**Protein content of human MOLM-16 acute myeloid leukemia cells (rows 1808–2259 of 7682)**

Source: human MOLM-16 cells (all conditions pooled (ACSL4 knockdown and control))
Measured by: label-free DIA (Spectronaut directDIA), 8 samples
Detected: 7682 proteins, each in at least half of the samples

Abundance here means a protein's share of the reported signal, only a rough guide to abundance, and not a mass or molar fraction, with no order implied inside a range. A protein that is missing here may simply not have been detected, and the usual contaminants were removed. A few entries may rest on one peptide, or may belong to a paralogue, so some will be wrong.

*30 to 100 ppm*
Alanine--tRNA ligase, mitochondrial (AARS2); Alanyl-tRNA editing protein Aarsd1 (AARSD1); Phosphatidylserine lipase ABHD16A (ABHD16A); 3-ketoacyl-CoA thiolase, peroxisomal (ACAA1); Acetyl-CoA carboxylase 1 (ACACA); Short-chain specific acyl-CoA dehydrogenase, mitochondrial (ACADS); Disintegrin and metalloproteinase domain-containing protein 10 (ADAM10); Gamma-adducin (ADD3); ADP-ribosylhydrolase ARH3 (ADPRS); ATPase family gene 2 protein homolog B (AFG2B); Mitochondrial inner membrane m-AAA protease component AFG3L2 (AFG3L2); Protein argonaute-1 (AGO1); 1-acyl-sn-glycerol-3-phosphate acyltransferase epsilon (AGPAT5); Protein ELYS (AHCTF1).
Adenylate kinase 4, mitochondrial (AK4); Aflatoxin B1 aldehyde reductase member 2 (AKR7A2); Retinal dehydrogenase 2 (ALDH1A2); Alpha-ketoglutarate-dependent dioxygenase alkB homolog 4 (ALKBH4); Nuclear protein AMMECR1 (AMMECR1); Ankyrin-1 (ANK1); Ankyrin repeat and KH domain-containing protein 1 (ANKHD1); Ankyrin repeat domain-containing protein 13A (ANKRD13A); Ankyrin repeat domain-containing protein 27 (ANKRD27); Ankyrin repeat and sterile alpha motif domain-containing protein 1B (ANKS1B); Annexin A11 (ANXA11); AP-1 complex subunit sigma-2 (AP1S2); AP-3 complex subunit delta-1 (AP3D1); AP-3 complex subunit sigma-1 (AP3S1).
MICOS complex subunit MIC27 (APOOL); DCC-interacting protein 13-alpha (APPL1); Brefeldin A-inhibited guanine nucleotide-exchange protein 1 (ARFGEF1); ADP-ribosylation factor-like protein 8B (ARL8B); Armadillo repeat-containing protein 8 (ARMC8); Set1/Ash2 histone methyltransferase complex subunit ASH2 (ASH2L); Outer mitochondrial transmembrane helix translocase (ATAD1); ATPase family AAA domain-containing protein 3B (ATAD3B); V-type proton ATPase subunit S1 (ATP6AP1); V-type proton ATPase 16 kDa proteolipid subunit c (ATP6V0C); V-type proton ATPase subunit C 1 (ATP6V1C1); Lipid droplet-regulating VLDL assembly factor AUP1 (AUP1); Bromodomain adjacent to zinc finger domain protein 1A (BAZ1A); BRCA2 and CDKN1A-interacting protein (BCCIP).
Dual E2 ubiquitin-conjugating enzyme/E3 ubiquitin-protein ligase BIRC6 (BIRC6); Bleomycin hydrolase (BLMH); BRI3-binding protein (BRI3BP); BRO1 domain-containing protein BROX (BROX); Protein BUD31 homolog (BUD31); Uncharacterized protein C11orf98 (C11orf98); Calcium-regulated heat-stable protein 1 (CARHSP1); Caspase-8 (CASP8); Chromobox protein homolog 5 (CBX5); Coiled-coil domain-containing protein 25 (CCDC25); Coiled-coil domain-containing protein 38 (CCDC38); Coiled-coil domain-containing protein 86 (CCDC86); Coiled-coil domain-containing protein 9 (CCDC9); CD2 antigen cytoplasmic tail-binding protein 2 (CD2BP2).
Cell division cycle protein 20 homolog (CDC20); Cyclin-dependent kinase inhibitor 2A (CDKN2A); CCAAT/enhancer-binding protein zeta (CEBPZ); Choline/ethanolaminephosphotransferase 1 (CEPT1); CGG triplet repeat-binding protein 1 (CGGBP1); Chromatin assembly factor 1 subunit B (CHAF1B); Serine/threonine-protein kinase Chk1 (CHEK1); Serine/threonine-protein kinase Chk2 (CHEK2); Chitinase domain-containing protein 1 (CHID1); Charged multivesicular body protein 2a (CHMP2A); CLIP-associating protein 1 (CLASP1); CLIP-associating protein 2 (CLASP2); Clathrin interactor 1 (CLINT1); Mitochondrial disaggregase (CLPB).
Putative lipid scramblase CLPTM1 (CLPTM1); CCR4-NOT transcription complex subunit 9 (CNOT9); Protein canopy homolog 3 (CNPY3); Contactin-associated protein-like 4 (CNTNAP4); COP9 signalosome complex subunit 5 (COPS5); COP9 signalosome complex subunit 7b (COPS7B); Coronin-1A (CORO1A); Cytochrome c oxidase assembly protein COX20, mitochondrial (COX20); Copine-3 (CPNE3); Crk-like protein (CRKL); C-terminal-binding protein 2 (CTBP2); Cullin-5 (CUL5); Protein CUSTOS (CUSTOS); Spliceosome-associated protein CWC15 homolog (CWC15).
Transmembrane reductase CYB561D2 (CYB561D2); NADH-cytochrome b5 reductase 1 (CYB5R1); CXXC motif containing zinc binding protein (CZIB); Dynactin subunit 3 (DCTN3); Dynactin subunit 4 (DCTN4); ATP-dependent RNA helicase DDX51 (DDX51); ATP-dependent RNA helicase DDX54 (DDX54); Deoxyribose-phosphate aldolase (DERA); Derlin-1 (DERL1); Dihydrofolate reductase (DHFR); ATP-dependent RNA helicase DHX30 (DHX30); Probable ATP-dependent RNA helicase DHX37 (DHX37); Pre-mRNA-splicing factor ATP-dependent RNA helicase PRP16 (DHX38); Disco-interacting protein 2 homolog B (DIP2B).
Dynein axonemal assembly factor 10 (DNAAF10); Dynein axonemal heavy chain 8 (DNAH8); DnaJ homolog subfamily B member 11 (DNAJB11); DnaJ homolog subfamily C member 3 (DNAJC3); Dynamin-3 (DNM3); Zinc finger protein ubi-d4 (DPF2); Dipeptidyl peptidase 2 (DPP7); Dual specificity protein phosphatase 23 (DUSP23); Dynein light chain 1, cytoplasmic (DYNLL1); Dual specificity tyrosine-phosphorylation-regulated kinase 1A (DYRK1A); 3-beta-hydroxysteroid-Delta(8),Delta(7)-isomerase (EBP); Enoyl-CoA delta isomerase 2 (ECI2); Eukaryotic translation initiation factor 1 (EIF1); Eukaryotic translation initiation factor 4E (EIF4E).
Elongin-B (ELOB); Elongator complex protein 1 (ELP1); Elongator complex protein 3 (ELP3); Epidermal growth factor receptor substrate 15-like 1 (EPS15L1); General transcription and DNA repair factor IIH helicase subunit XPD (ERCC2); 3'-5' exoribonuclease 1 (ERI1); ERI1 exoribonuclease 3 (ERI3); Exocyst complex component 3 (EXOC3); Exocyst complex component 5 (EXOC5); Exosome complex component 10 (EXOSC10); Protein phosphatase EYA3 (EYA3); Acyl-CoA (8-3)-desaturase (FADS1); Protein FAM32A (FAM32A); Pre-mRNA 3'-end-processing factor FIP1 (FIP1L1).
FAD synthase (FLAD1); Flotillin-1 (FLOT1); Protein farnesyltransferase/geranylgeranyltransferase type-1 subunit alpha (FNTA); Forkhead box protein K1 (FOXK1); FAD-dependent oxidoreductase domain-containing protein 1 (FOXRED1); Tissue alpha-L-fucosidase (FUCA1); Plasma alpha-L-fucosidase (FUCA2); FUN14 domain-containing protein 2 (FUNDC2); N-acetylgalactosamine kinase (GALK2); GTPase-activating protein and VPS9 domain-containing protein 1 (GAPVD1); Erythroid transcription factor (GATA1); 1,4-alpha-glucan-branching enzyme (GBE1); ARF GTPase-activating protein GIT2 (GIT2); Alpha-galactosidase A (GLA).
Golgi apparatus protein 1 (GLG1); Mannose-1-phosphate guanylyltransferase regulatory subunit alpha (GMPPA); GMP reductase 2 (GMPR2); Guanine nucleotide-binding protein subunit alpha-11 (GNA11); Guanine nucleotide-binding protein G(q) subunit alpha (GNAQ); Guanine nucleotide-binding protein-like 3 (GNL3); Glucosamine 6-phosphate N-acetyltransferase (GNPNAT1); Gephyrin (GPHN); Phospholipid hydroperoxide glutathione peroxidase GPX4 (GPX4); Glutathione peroxidase 7 (GPX7); Glycogen synthase kinase-3 alpha (GSK3A); Eukaryotic peptide chain release factor GTP-binding subunit ERF3B (GSPT2); General transcription factor IIF subunit 1 (GTF2F1); General transcription factor 3C polypeptide 2 (GTF3C2).
HBS1-like protein (HBS1L); Protein deacetylase HDAC6 (HDAC6); Histone deacetylase 7 (HDAC7); Hepatoma-derived growth factor-related protein 2 (HDGFL2); HEAT repeat-containing protein 1 (HEATR1); E3 ubiquitin-protein ligase HECTD1 (HECTD1); E3 ubiquitin-protein ligase HECTD3 (HECTD3); Beta-hexosaminidase subunit beta (HEXB); 3-hydroxyisobutyryl-CoA hydrolase, mitochondrial (HIBCH); HIG1 domain family member 1A, mitochondrial (HIGD1A); Helicase-like transcription factor (HLTF); Heterogeneous nuclear ribonucleoprotein L-like (HNRNPLL); Serine protease HTRA2, mitochondrial (HTRA2); Insulin-like growth factor 2 mRNA-binding protein 3 (IGF2BP3).
Scaffold protein ILK (ILK); 2-hydroxyacyl-CoA lyase 2 (ILVBL); Mitochondrial inner membrane protease subunit 2 (IMMP2L); Phosphatidylinositol 3,4,5-trisphosphate 5-phosphatase 1 (INPP5D); Integrator complex subunit 9 (INTS9); Importin-8 (IPO8); Interferon regulatory factor 2-binding protein 2 (IRF2BP2); Isochorismatase domain-containing protein 2 (ISOC2); Protein IWS1 homolog (IWS1); Lysine-specific demethylase 2A (KDM2A); Uncharacterized protein KIAA2013 (KIAA2013); Kinesin-like protein KIF11 (KIF11); Kinesin-like protein KIF22 (KIF22); Kinesin-like protein KIF3A (KIF3A).
Kinesin light chain 2 (KLC2); Kinectin (KTN1); Ragulator complex protein LAMTOR4 (LAMTOR4); La-related protein 4 (LARP4); La-related protein 4B (LARP4B); La-related protein 7 (LARP7); Leucine--tRNA ligase, mitochondrial (LARS2); Lipid droplet-associated hydrolase (LDAH); L-lactate dehydrogenase C chain (LDHC); Mitochondrial proton/calcium exchanger protein (LETM1); Lysophospholipid acyltransferase 5 (LPCAT3); Leucine-rich repeat-containing protein 57 (LRRC57); Leucine-rich repeat flightless-interacting protein 1 (LRRFIP1); Leucine-rich repeat flightless-interacting protein 2 (LRRFIP2).
Leucine-rich repeat and WD repeat-containing protein 1 (LRWD1); Large subunit GTPase 1 homolog (LSG1); U6 snRNA-associated Sm-like protein LSm4 (LSM4); U6 snRNA-associated Sm-like protein LSm8 (LSM8); Leucine zipper protein 1 (LUZP1); Lysophospholipase-like protein 1 (LYPLAL1); Complex III assembly factor LYRM7 (LYRM7); Mitotic spindle assembly checkpoint protein MAD2A (MAD2L1); Membrane-associated guanylate kinase, WW and PDZ domain-containing protein 3 (MAGI3); m-AAA protease-interacting protein 1, mitochondrial (MAIP1); Lysosomal alpha-mannosidase (MAN2B1); Alpha-mannosidase 2C1 (MAN2C1); Microtubule-associated protein 1S (MAP1S); Mitogen-activated protein kinase 14 (MAPK14).
Methylcrotonoyl-CoA carboxylase beta chain, mitochondrial (MCCC2); Mini-chromosome maintenance complex-binding protein (MCMBP); Calcium uniporter protein, mitochondrial (MCU); Mediator of DNA damage checkpoint protein 1 (MDC1); Midasin (MDN1); Chromatin modification-related protein MEAF6 (MEAF6); Mesoderm-specific transcript homolog protein (MEST); Methionine aminopeptidase 2 (METAP2); Protein-L-histidine N-pros-methyltransferase (METTL9); Alpha-1,6-mannosyl-glycoprotein 2-beta-N-acetylglucosaminyltransferase (MGAT2); Helicase MOV-10 (MOV10); Double-strand break repair protein MRE11 (MRE11); rRNA methyltransferase 3, mitochondrial (MRM3); Large ribosomal subunit protein uL11m (MRPL11).
Large ribosomal subunit protein uL13m (MRPL13); Large ribosomal subunit protein uL14m (MRPL14); Large ribosomal subunit protein uL18m (MRPL18); Large ribosomal subunit protein uL2m (MRPL2); Large ribosomal subunit protein bL21m (MRPL21); Large ribosomal subunit protein uL23m (MRPL23); Large ribosomal subunit protein bL34m (MRPL34); Large ribosomal subunit protein mL37 (MRPL37); Large ribosomal subunit protein mL38 (MRPL38); Large ribosomal subunit protein mL41 (MRPL41); Large ribosomal subunit protein mL43 (MRPL43); Large ribosomal subunit protein mL54 (MRPL54); Large ribosomal subunit protein mL63 (MRPL57); Small ribosomal subunit protein bS16m (MRPS16).
Small ribosomal subunit protein uS17m (MRPS17); Small ribosomal subunit protein uS3m (MRPS24); Small ribosomal subunit protein mS31 (MRPS31); Small ribosomal subunit protein mS33 (MRPS33); Poly(A) RNA polymerase, mitochondrial (MTPAP); Metaxin-2 (MTX2); Major vault protein (MVP); Unconventional myosin-Ic (MYO1C); Unconventional myosin-IXb (MYO9B); NAD kinase 2, mitochondrial (NADK2); Glutamine-dependent NAD(+) synthetase (NADSYN1); Alpha-N-acetylgalactosaminidase (NAGA); Nibrin (NBN); Nuclear cap-binding protein subunit 2 (NCBP2).
Nuclear cap-binding protein subunit 3 (NCBP3); Neutrophil cytosol factor 4 (NCF4); SH2/SH3 adapter protein NCK1 (NCK1); Nuclear receptor coactivator 5 (NCOA5); NADH dehydrogenase [ubiquinone] 1 alpha subcomplex subunit 11 (NDUFA11); NADH dehydrogenase [ubiquinone] 1 alpha subcomplex subunit 2 (NDUFA2); NADH dehydrogenase [ubiquinone] 1 alpha subcomplex subunit 6 (NDUFA6); NADH dehydrogenase [ubiquinone] 1 beta subcomplex subunit 10 (NDUFB10); NADH dehydrogenase [ubiquinone] 1 subunit C2 (NDUFC2); NADH dehydrogenase [ubiquinone] iron-sulfur protein 2, mitochondrial (NDUFS2); NADH dehydrogenase [ubiquinone] iron-sulfur protein 7, mitochondrial (NDUFS7); Negative elongation factor E (NELFE); Sialidase-1 (NEU1); Peptide-N(4)-(N-acetyl-beta-glucosaminyl)asparagine amidase (NGLY1).
Protein Niban 2 (NIBAN2); 60S ribosome subunit biogenesis protein NIP7 homolog (NIP7); Protein NipSnap homolog 2 (NIPSNAP2); Omega-amidase NIT2 (NIT2); NACHT, LRR and PYD domains-containing protein 13 (NLRP13); 60S ribosomal export protein NMD3 (NMD3); RNA-binding protein NOB1 (NOB1); Nucleolar complex protein 4 homolog (NOC4L); Ribosome biogenesis protein NOP53 (NOP53); Nitric oxide synthase-interacting protein (NOSIP); Neuronal PAS domain-containing protein 2 (NPAS2); Nuclear receptor-binding protein (NRBP1); 5-cytosine rRNA methyltransferase NSUN4 (NSUN4); NEDD8 ultimate buster 1 (NUB1).
NudC domain-containing protein 2 (NUDCD2); Acyl-coenzyme A diphosphatase NUDT19 (NUDT19); Diphosphoinositol polyphosphate phosphohydrolase 1 (NUDT3); Nucleoporin NUP188 (NUP188); Nucleoporin Nup37 (NUP37); Nucleoporin p54 (NUP54); Nuclear RNA export factor 1 (NXF1); OCIA domain-containing protein 1 (OCIAD1); Opioid growth factor receptor (OGFR); UDP-N-acetylglucosamine--peptide N-acetylglucosaminyltransferase 110 kDa subunit (OGT); Dynamin-like GTPase OPA1, mitochondrial (OPA1); Osteoclast-stimulating factor 1 (OSTF1); Deubiquitinase OTUD6B (OTUD6B); Ubiquitin thioesterase otulin (OTULIN).
Platelet-activating factor acetylhydrolase IB subunit alpha2 (PAFAH1B2); Bifunctional 3'-phosphoadenosine 5'-phosphosulfate synthase 1 (PAPSS1); Protein mono-ADP-ribosyltransferase PARP12 (PARP12); Gamma-parvin (PARVG); Protein PAT1 homolog 1 (PATL1); Protein polybromo-1 (PBRM1); PCNA-associated factor (PCLAF); Pericentriolar material 1 protein (PCM1); Programmed cell death protein 5 (PDCD5); Protein disulfide-isomerase A5 (PDIA5); Pyridoxal kinase (PDXK); Chronophin (PDXP); ATP-dependent 6-phosphofructokinase, muscle type (PFKM); Glycerol-3-phosphate phosphatase (PGP).
PHD finger protein 23 (PHF23); Phosphorylase b kinase gamma catalytic chain, liver/testis isoform (PHKG2); GPI-anchor transamidase component PIGT (PIGT); Peptidyl-prolyl cis-trans isomerase NIMA-interacting 1 (PIN1); Peptidyl-prolyl cis-trans isomerase NIMA-interacting 4 (PIN4); Pirin (PIR); Pleiotropic regulator 1 (PLRG1); Bifunctional polynucleotide phosphatase/kinase (PNKP); DNA polymerase epsilon subunit 3 (POLE3); DNA-directed RNA polymerase II subunit RPB3 (POLR2C); DNA-directed RNA polymerase II subunit RPB7 (POLR2G); DNA-directed RNA polymerase III subunit RPC4 (POLR3D); Ribonucleases P/MRP protein subunit POP1 (POP1); Suppressor of SWI4 1 homolog (PPAN).
Peptidyl-prolyl cis-trans isomerase G (PPIG); Peptidyl-prolyl cis-trans isomerase-like 3 (PPIL3); Serine/threonine-protein phosphatase 2A 56 kDa regulatory subunit gamma isoform (PPP2R5C); Guanine nucleotide-exchange factor SEC12 (PREB); DNA primase small subunit (PRIM1); Phosphoserine phosphatase (PSPH); Polypyrimidine tract-binding protein 3 (PTBP3); Prostaglandin E synthase 2 (PTGES2); Prostaglandin reductase 3 (PTGR3); Tyrosine-protein phosphatase non-receptor type 23 (PTPN23); Pumilio homolog 1 (PUM1); Transcriptional activator protein Pur-alpha (PURA); Periodic tryptophan protein 1 homolog (PWP1); Apoptosis-associated speck-like protein containing a CARD (PYCARD).
Glutaminyl-peptide cyclotransferase-like protein (QPCTL); Ras-related protein Rab-18 (RAB18); Ras-related protein Rab-1A (RAB1A); Ras-related protein Rab-5B (RAB5B); Rab-like protein 6 (RABL6); DNA repair protein RAD50 (RAD50); RAS guanyl-releasing protein 2 (RASGRP2); Retinoblastoma-binding protein 5 (RBBP5); RNA-binding protein 5 (RBM5); RNA-binding protein with multiple splicing 2 (RBPMS2); REST corepressor 1 (RCOR1); N-acylglucosamine 2-epimerase (RENBP); Replication factor C subunit 5 (RFC5); Rho-related GTP-binding protein RhoB (RHOB).
Mitochondrial Rho GTPase 1 (RHOT1); Telomere-associated protein RIF1 (RIF1); E3 ubiquitin-protein ligase RING2 (RNF2); E3 ubiquitin-protein ligase BRE1A (RNF20); E3 ubiquitin-protein ligase BRE1B (RNF40); Rho-associated protein kinase 2 (ROCK2); RNA polymerase II-associated protein 3 (RPAP3); Large ribosomal subunit protein P1 (RPLP1); Ribonuclease P protein subunit p30 (RPP30); Ribosomal RNA processing protein 1 homolog A (RRP1); Replication termination factor 2 (RTF2); Runt-related transcription factor 2 (RUNX2); SAP30-binding protein (SAP30BP); Sex comb on midleg-like protein 2 (SCML2).
Protein SCO1 homolog, mitochondrial (SCO1); Protein transport protein Sec23A (SEC23A); Translocation protein SEC63 homolog (SEC63); Nucleoporin SEH1 (SEH1L); Selenide, water dikinase 1 (SEPHS1); Mitochondrial 2-oxodicarboxylate carrier (SLC25A21); Mitochondrial basic amino acids transporter (SLC25A29); Zinc transporter 7 (SLC30A7); Sodium-coupled neutral amino acid symporter 1 (SLC38A1); Kanadaptin (SLC4A1AP); STE20-like serine/threonine-protein kinase (SLK); Ribosome biogenesis protein SLX9 homolog (SLX9); SWI/SNF-related matrix-associated actin-dependent regulator of chromatin subfamily D member 2 (SMARCD2); Structural maintenance of chromosomes flexible hinge domain-containing protein 1 (SMCHD1).
Protein-lysine N-trimethyltransferase SMYD5 (SMYD5); U1 small nuclear ribonucleoprotein C (SNRPC); Snurportin-1 (SNUPN); Sorting nexin-9 (SNX9); Kunitz-type protease inhibitor 2 (SPINT2); Sepiapterin reductase (SPR); SPRY domain-containing protein 4 (SPRYD4); Serine palmitoyltransferase 2 (SPTLC2); SRSF protein kinase 2 (SRPK2); Metalloreductase STEAP3 (STEAP3); Serine/threonine-protein kinase 38 (STK38); Spermatid perinuclear RNA-binding protein (STRBP); Striatin-4 (STRN4); Succinate--CoA ligase [GDP-forming] subunit beta, mitochondrial (SUCLG2).
Tyrosine-protein kinase SYK (SYK); Phosphatidate cytidylyltransferase, mitochondrial (TAMM41); Serine/threonine-protein kinase TAO1 (TAOK1); Tapasin (TAPBP); Threonine--tRNA ligase, mitochondrial (TARS2); TBC1 domain family member 5 (TBC1D5); F-box-like/WD repeat-containing protein TBL1X (TBL1X); Transducin beta-like protein 3 (TBL3); FAST kinase domain-containing protein 4 (TBRG4); Transcription elongation factor A protein 2 (TCEA2); Alpha-globin transcription factor CP2 (TFCP2); Protein TFG (TFG); THO complex subunit 7 (THOC7); Thimet oligopeptidase (THOP1).
Tight junction protein 2 (TJP2); Transducin-like enhancer protein 3 (TLE3); Transmembrane emp24 domain-containing protein 5 (TMED5); Transmembrane emp24 domain-containing protein 9 (TMED9); Transmembrane protein 214 (TMEM214); Thioredoxin-related transmembrane protein 2 (TMX2); Protein disulfide-isomerase TMX3 (TMX3); Target of EGR1 protein 1 (TOE1); Torsin-1A-interacting protein 1 (TOR1AIP1); Cellular tumor antigen p53 (TP53); Tropomyosin beta chain (TPM2); Targeting protein for Xklp2 (TPX2); Telomerase RNA component interacting RNase (TRIR); tRNA (uracil-5-)-methyltransferase homolog A (TRMT2A).
tRNA (adenine(58)-N(1))-methyltransferase non-catalytic subunit TRM6 (TRMT6); CCA tRNA nucleotidyltransferase 1, mitochondrial (TRNT1); Tumor susceptibility gene 101 protein (TSG101); Tetratricopeptide repeat protein 4 (TTC4); Ubiquitin-conjugating enzyme E2 E1 (UBE2E1); (E3-independent) E2 ubiquitin-conjugating enzyme (UBE2O); Ubiquitin-conjugating enzyme E2 T (UBE2T); Ubiquitin-fold modifier 1 (UFM1); UDP-glucose 6-dehydrogenase (UGDH); Regulator of nonsense transcripts 2 (UPF2); Regulator of nonsense transcripts 3B (UPF3B); U3 small nucleolar RNA-associated protein 14 homolog A (UTP14A); Small subunit processome component 20 homolog (UTP20); U3 small nucleolar RNA-associated protein 4 homolog (UTP4).
Vesicle-associated membrane protein 7 (VAMP7); Vitamin K epoxide reductase complex subunit 1 (VKORC1); Vitamin K epoxide reductase complex subunit 1-like protein 1 (VKORC1L1); Vacuolar protein-sorting-associated protein 25 (VPS25); WASH complex subunit 5 (WASHC5); WD repeat and HMG-box DNA-binding protein 1 (WDHD1); Ribosome biogenesis protein WDR12 (WDR12); WD repeat-containing protein 3 (WDR3); tRNA (guanine-N(7)-)-methyltransferase non-catalytic subunit WDR4 (WDR4); tRNA (34-2'-O)-methyltransferase regulator WDR6 (WDR6); 5'-3' exoribonuclease 2 (XRN2); Synaptobrevin homolog YKT6 (YKT6); ATP-dependent zinc metalloprotease YME1L1 (YME1L1); YTH domain-containing family protein 2 (YTHDF2).
Zinc finger RNA-binding protein (ZFR); Zinc finger protein 385A (ZNF385A); Zinc finger protein 428 (ZNF428); Zinc finger protein 593 (ZNF593).